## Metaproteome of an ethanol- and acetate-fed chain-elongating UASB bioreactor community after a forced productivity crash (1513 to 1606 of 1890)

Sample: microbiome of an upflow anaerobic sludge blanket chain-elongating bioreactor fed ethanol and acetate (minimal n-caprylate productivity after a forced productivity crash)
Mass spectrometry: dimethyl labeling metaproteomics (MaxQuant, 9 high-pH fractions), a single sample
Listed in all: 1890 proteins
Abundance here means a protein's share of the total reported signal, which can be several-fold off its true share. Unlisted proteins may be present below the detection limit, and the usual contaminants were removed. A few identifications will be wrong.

{"rank": 1513, "gene_or_accession": "LFLGAOMM_08908", "protein_name": "Transcription termination/antitermination protein NusA - Clostridiales bacterium", "amount (ppm)": 12}
{"rank": 1514, "gene_or_accession": "FBMCFOHI_01789", "protein_name": "Prefoldin subunit alpha - Methanobacterium congolense", "amount (ppm)": 12}
{"rank": 1515, "gene_or_accession": "IPPCPOAB_04588", "protein_name": "O-acetylserine sulfhydrylase - unclassified Butyricicoccus", "amount (ppm)": 12}
{"rank": 1516, "gene_or_accession": "IFBLFBGO_08129", "protein_name": "Isoleucine--tRNA ligase - Clostridiales bacterium", "amount (ppm)": 12}
{"rank": 1517, "gene_or_accession": "BALNKIIK_06518", "protein_name": "Phosphoenolpyruvate carboxykinase (ATP) - Oscillibacter", "amount (ppm)": 12}
{"rank": 1518, "gene_or_accession": "DOMFCAEI_01699", "protein_name": "hypothetical protein - unclassified Gordonibacter", "amount (ppm)": 12}
{"rank": 1519, "gene_or_accession": "AFAEDCOF_06976", "protein_name": "Myo-inositol 2-dehydrogenase - Clostridium sp. JN-1", "amount (ppm)": 12}
{"rank": 1520, "gene_or_accession": "MIOKOMPF_02586", "protein_name": "hypothetical protein - Clostridium kluyveri", "amount (ppm)": 12}
{"rank": 1521, "gene_or_accession": "IDFIJOGM_02248", "protein_name": "Glyceraldehyde-3-phosphate dehydrogenase A - Caproiciproducens galactitolivorans", "amount (ppm)": 12}
{"rank": 1522, "gene_or_accession": "LFLGAOMM_08750", "protein_name": "1,4-alpha-glucan branching enzyme GlgB - Clostridiales bacterium", "amount (ppm)": 12}
{"rank": 1523, "gene_or_accession": "KAMHCGAJ_01294", "protein_name": "30S ribosomal protein S6 - Unknown", "amount (ppm)": 12}
{"rank": 1524, "gene_or_accession": "ILIDABPK_02998", "protein_name": "Tetrathionate reductase subunit B - Raoultibacter", "amount (ppm)": 12}
{"rank": 1525, "gene_or_accession": "KGNDNHFD_07049", "protein_name": "DNA-binding protein HU", "amount (ppm)": 12}
{"rank": 1526, "gene_or_accession": "KAMHCGAJ_02514", "protein_name": "hypothetical protein - Treponema", "amount (ppm)": 12}
{"rank": 1527, "gene_or_accession": "PCICCDGE_03406", "protein_name": "Tagatose-6-phosphate kinase - Clostridium sp. JN-9", "amount (ppm)": 11}
{"rank": 1528, "gene_or_accession": "BLCCOBKB_01501", "protein_name": "4-hydroxy-3-methylbut-2-enyl diphosphate reductase - Clostridium kluyveri", "amount (ppm)": 11}
{"rank": 1529, "gene_or_accession": "KDODCLLP_00902", "protein_name": "Riboflavin synthase - unclassified Clostridium", "amount (ppm)": 11}
{"rank": 1530, "gene_or_accession": "FBMCFOHI_01798", "protein_name": "Serine-pyruvate aminotransferase - Methanobacterium congolense", "amount (ppm)": 11}
{"rank": 1531, "gene_or_accession": "NKMFDIJA_02335", "protein_name": "NAD(P)H-quinone oxidoreductase subunit I, chloroplastic - Desulfitobacterium", "amount (ppm)": 11}
{"rank": 1532, "gene_or_accession": "ENPLCKIN_02887", "protein_name": "hypothetical protein - Unknown", "amount (ppm)": 11}
{"rank": 1533, "gene_or_accession": "MIOKOMPF_04609", "protein_name": "putative M18 family aminopeptidase 1 - Clostridium kluyveri", "amount (ppm)": 11}
{"rank": 1534, "gene_or_accession": "BLCCOBKB_03642", "protein_name": "ATP synthase subunit alpha - Clostridium kluyveri", "amount (ppm)": 11}
{"rank": 1535, "gene_or_accession": "MDGHOJDH_00851", "protein_name": "30S ribosomal protein S16 - Clostridium sp. KNHs216", "amount (ppm)": 11}
{"rank": 1536, "gene_or_accession": "ILIDABPK_03093", "protein_name": "hypothetical protein - unclassified Adlercreutzia", "amount (ppm)": 11}
{"rank": 1537, "gene_or_accession": "CGNLGMEB_00322", "protein_name": "DEAD-box ATP-dependent RNA helicase CshA - Methanobacterium congolense", "amount (ppm)": 11}
{"rank": 1538, "gene_or_accession": "BLCCOBKB_04302", "protein_name": "Hydroxyacylglutathione hydrolase GloC - Clostridium kluyveri", "amount (ppm)": 11}
{"rank": 1539, "gene_or_accession": "MIOKOMPF_04362", "protein_name": "Signal peptidase I S - Clostridium kluyveri NBRC 12016", "amount (ppm)": 11}
{"rank": 1540, "gene_or_accession": "MIOKOMPF_04371", "protein_name": "GTP-sensing transcriptional pleiotropic repressor CodY - Clostridium kluyveri", "amount (ppm)": 11}
{"rank": 1541, "gene_or_accession": "KAMHCGAJ_01283", "protein_name": "hypothetical protein - Unknown", "amount (ppm)": 11}
{"rank": 1542, "gene_or_accession": "IFANIBPA_01327", "protein_name": "V-type sodium ATPase subunit B - Oscillibacter sp. PC13", "amount (ppm)": 11}
{"rank": 1543, "gene_or_accession": "GIECBLKB_02144", "protein_name": "hypothetical protein - Desulfovibrio", "amount (ppm)": 11}
{"rank": 1544, "gene_or_accession": "JIBEDEBP_02204", "protein_name": "Elongation factor Tu-B - Firmicutes", "amount (ppm)": 11}
{"rank": 1545, "gene_or_accession": "PCICCDGE_07869", "protein_name": "putative protein - Clostridium sp. JN-9", "amount (ppm)": 11}
{"rank": 1546, "gene_or_accession": "IELELBAD_05362", "protein_name": "DNA-binding protein HU - Oscillibacter ruminantium", "amount (ppm)": 11}
{"rank": 1547, "gene_or_accession": "CGNLGMEB_01451", "protein_name": "RNA-splicing ligase RtcB - Methanobacterium congolense", "amount (ppm)": 11}
{"rank": 1548, "gene_or_accession": "ILIDABPK_00223", "protein_name": "Protein GrpE - Actinobacteria <actinobacteria", "amount (ppm)": 11}
{"rank": 1549, "gene_or_accession": "MIOKOMPF_02422", "protein_name": "Ribosome hibernation promotion factor - Clostridium kluyveri", "amount (ppm)": 11}
{"rank": 1550, "gene_or_accession": "IFANIBPA_00921", "protein_name": "Elongation factor Ts - Oscillospiraceae", "amount (ppm)": 11}
{"rank": 1551, "gene_or_accession": "LFLGAOMM_08894", "protein_name": "hypothetical protein - Clostridiales bacterium", "amount (ppm)": 11}
{"rank": 1552, "gene_or_accession": "MIOKOMPF_03105", "protein_name": "FMN reductase", "amount (ppm)": 11}
{"rank": 1553, "gene_or_accession": "NIAEOJFJ_01773", "protein_name": "hypothetical protein - Unknown", "amount (ppm)": 11}
{"rank": 1554, "gene_or_accession": "FBMCFOHI_01145", "protein_name": "hypothetical protein - Methanobacterium congolense", "amount (ppm)": 11}
{"rank": 1555, "gene_or_accession": "KAMHCGAJ_02227", "protein_name": "Oxaloacetate decarboxylase alpha chain - Sphaerochaeta pleomorpha", "amount (ppm)": 10}
{"rank": 1556, "gene_or_accession": "IFBLFBGO_08380", "protein_name": "hypothetical protein - Clostridiales bacterium", "amount (ppm)": 10}
{"rank": 1557, "gene_or_accession": "MIOKOMPF_01413", "protein_name": "Phosphoenolpyruvate carboxykinase (ATP) - Clostridium kluyveri", "amount (ppm)": 10}
{"rank": 1558, "gene_or_accession": "FBMCFOHI_00566", "protein_name": "hypothetical protein - Methanobacterium congolense", "amount (ppm)": 10}
{"rank": 1559, "gene_or_accession": "MIOKOMPF_00454", "protein_name": "Putative bifunctional phosphatase/peptidyl-prolyl cis-trans isomerase - Clostridium kluyveri", "amount (ppm)": 10}
{"rank": 1560, "gene_or_accession": "AFEONCJP_03920", "protein_name": "Transcription termination factor Rho - Clostridiales bacterium oral taxon 876", "amount (ppm)": 10}
{"rank": 1561, "gene_or_accession": "CGNLGMEB_01105", "protein_name": "putative oxidoreductase YjmC - Methanobacterium congolense", "amount (ppm)": 10}
{"rank": 1562, "gene_or_accession": "FBMCFOHI_00842", "protein_name": "hypothetical protein - Methanobacterium congolense", "amount (ppm)": 10}
{"rank": 1563, "gene_or_accession": "BBGHBLBN_00546", "protein_name": "Putative dipeptidase - Unknown", "amount (ppm)": 10}
{"rank": 1564, "gene_or_accession": "LFLGAOMM_07812", "protein_name": "hypothetical protein - Unknown", "amount (ppm)": 9.9}
{"rank": 1565, "gene_or_accession": "EOEMFCMO_02120", "protein_name": "Arginine deiminase - Firmicutes bacterium", "amount (ppm)": 9.9}
{"rank": 1566, "gene_or_accession": "LFLGAOMM_08930", "protein_name": "Orotate phosphoribosyltransferase - Clostridiales bacterium", "amount (ppm)": 9.9}
{"rank": 1567, "gene_or_accession": "PAGFIMGN_01363", "protein_name": "Ketol-acid reductoisomerase (NADP(+)) - Unknown", "amount (ppm)": 9.9}
{"rank": 1568, "gene_or_accession": "PCICCDGE_02619", "protein_name": "Ornithine carbamoyltransferase - Clostridium", "amount (ppm)": 9.9}
{"rank": 1569, "gene_or_accession": "BLCCOBKB_04032", "protein_name": "Triosephosphate isomerase - Clostridium kluyveri", "amount (ppm)": 9.8}
{"rank": 1570, "gene_or_accession": "NIAEOJFJ_01787", "protein_name": "Na(+)-translocating ferredoxin:NAD(+) oxidoreductase complex subunit C - Oscillibacter", "amount (ppm)": 9.8}
{"rank": 1571, "gene_or_accession": "NIAEOJFJ_02437", "protein_name": "L-2-hydroxyisocaproate dehydrogenase - Oscillibacter", "amount (ppm)": 9.8}
{"rank": 1572, "gene_or_accession": "LFLGAOMM_08409", "protein_name": "hypothetical protein - Unknown", "amount (ppm)": 9.7}
{"rank": 1573, "gene_or_accession": "BKBEAHCH_00353", "protein_name": "hypothetical protein - Oscillibacter sp. CAG:155", "amount (ppm)": 9.7}
{"rank": 1574, "gene_or_accession": "DOMFCAEI_02598", "protein_name": "hypothetical protein - Cryptobacterium curtum", "amount (ppm)": 9.7}
{"rank": 1575, "gene_or_accession": "MIOKOMPF_03028", "protein_name": "hypothetical protein - Eukaryota", "amount (ppm)": 9.6}
{"rank": 1576, "gene_or_accession": "BALNKIIK_00342", "protein_name": "2-iminobutanoate/2-iminopropanoate deaminase - Oscillibacter valericigenes", "amount (ppm)": 9.6}
{"rank": 1577, "gene_or_accession": "IFANIBPA_05689", "protein_name": "putative protein YisK - Oscillibacter sp. PC13", "amount (ppm)": 9.6}
{"rank": 1578, "gene_or_accession": "MIOKOMPF_01510", "protein_name": "4-hydroxy-tetrahydrodipicolinate reductase - Clostridium kluyveri", "amount (ppm)": 9.6}
{"rank": 1579, "gene_or_accession": "MIOKOMPF_04943", "protein_name": "hypothetical protein - Clostridium kluyveri", "amount (ppm)": 9.5}
{"rank": 1580, "gene_or_accession": "BALNKIIK_06304", "protein_name": "NADP-dependent isopropanol dehydrogenase - Oscillibacter valericigenes", "amount (ppm)": 9.5}
{"rank": 1581, "gene_or_accession": "MIOKOMPF_03582", "protein_name": "L-cystine-binding protein FliY - Clostridium kluyveri", "amount (ppm)": 9.5}
{"rank": 1582, "gene_or_accession": "LFLGAOMM_08232", "protein_name": "hypothetical protein - Treponema", "amount (ppm)": 9.4}
{"rank": 1583, "gene_or_accession": "BMANEDBH_00669", "protein_name": "60 kDa chaperonin - Unknown", "amount (ppm)": 9.4}
{"rank": 1584, "gene_or_accession": "FBMCFOHI_00793", "protein_name": "hypothetical protein - Methanobacterium congolense", "amount (ppm)": 9.2}
{"rank": 1585, "gene_or_accession": "PCICCDGE_05238", "protein_name": "Oligopeptide transport ATP-binding protein OppF - Clostridiaceae", "amount (ppm)": 9.2}
{"rank": 1586, "gene_or_accession": "FBMCFOHI_01142", "protein_name": "Acetolactate synthase large subunit - Methanobacterium congolense", "amount (ppm)": 9.2}
{"rank": 1587, "gene_or_accession": "AFEONCJP_04264", "protein_name": "Phosphoglucomutase - Unknown", "amount (ppm)": 9.1}
{"rank": 1588, "gene_or_accession": "DKENKKIK_01117", "protein_name": "Succinyl-CoA--L-malate CoA-transferase beta subunit - Erysipelothrix", "amount (ppm)": 9.1}
{"rank": 1589, "gene_or_accession": "FBMCFOHI_00168", "protein_name": "2-methoxy-6-polyprenyl-1,4-benzoquinol methylase, mitochondrial - Methanobacterium congolense", "amount (ppm)": 9.1}
{"rank": 1590, "gene_or_accession": "KAMHCGAJ_02382", "protein_name": "PqqA peptide cyclase - Sphaerochaeta halotolerans", "amount (ppm)": 9.1}
{"rank": 1591, "gene_or_accession": "LFLGAOMM_07704", "protein_name": "Protein YrdA - unclassified Pseudoflavonifractor", "amount (ppm)": 9}
{"rank": 1592, "gene_or_accession": "DKENKKIK_01425", "protein_name": "hypothetical protein - environmental samples <firmicutes,phylum Firmicutes", "amount (ppm)": 9}
{"rank": 1593, "gene_or_accession": "CGNLGMEB_01246", "protein_name": "hypothetical protein - Methanobacterium congolense", "amount (ppm)": 8.9}
{"rank": 1594, "gene_or_accession": "PCICCDGE_03854", "protein_name": "V-type sodium ATPase subunit G - Clostridiaceae", "amount (ppm)": 8.9}
{"rank": 1595, "gene_or_accession": "MIOKOMPF_02630", "protein_name": "Nucleoid-associated protein - Clostridium kluyveri", "amount (ppm)": 8.9}
{"rank": 1596, "gene_or_accession": "MGEBECNB_00087", "protein_name": "10 kDa chaperonin - Pseudoclavibacter caeni", "amount (ppm)": 8.8}
{"rank": 1597, "gene_or_accession": "BALNKIIK_00322", "protein_name": "Dihydroorotate dehydrogenase B (NAD(+)), electron transfer subunit - Unknown", "amount (ppm)": 8.8}
{"rank": 1598, "gene_or_accession": "PCICCDGE_02141", "protein_name": "hypothetical protein - Clostridiales incertae sedis", "amount (ppm)": 8.7}
{"rank": 1599, "gene_or_accession": "CGNLGMEB_01789", "protein_name": "LL-diaminopimelate aminotransferase - Methanobacterium congolense", "amount (ppm)": 8.7}
{"rank": 1600, "gene_or_accession": "KAMHCGAJ_00919", "protein_name": "Bacterial non-heme ferritin - unclassified Bacteria", "amount (ppm)": 8.7}
{"rank": 1601, "gene_or_accession": "MIOKOMPF_03899", "protein_name": "Argininosuccinate synthase - Clostridium kluyveri", "amount (ppm)": 8.7}
{"rank": 1602, "gene_or_accession": "BLCCOBKB_00212", "protein_name": "Membrane lipoprotein TpN32 - Clostridium kluyveri", "amount (ppm)": 8.6}
{"rank": 1603, "gene_or_accession": "CGNLGMEB_01773", "protein_name": "hypothetical protein - Methanobacterium congolense", "amount (ppm)": 8.6}
{"rank": 1604, "gene_or_accession": "DOMFCAEI_01404", "protein_name": "Glyceraldehyde-3-phosphate dehydrogenase - Eggerthella lenta", "amount (ppm)": 8.6}
{"rank": 1605, "gene_or_accession": "GFBLPABH_00164", "protein_name": "Molybdenum-pterin-binding protein 2 - Methanobacterium congolense", "amount (ppm)": 8.6}
{"rank": 1606, "gene_or_accession": "ILIDABPK_01640", "protein_name": "Catalase - cellular organisms", "amount (ppm)": 8.5}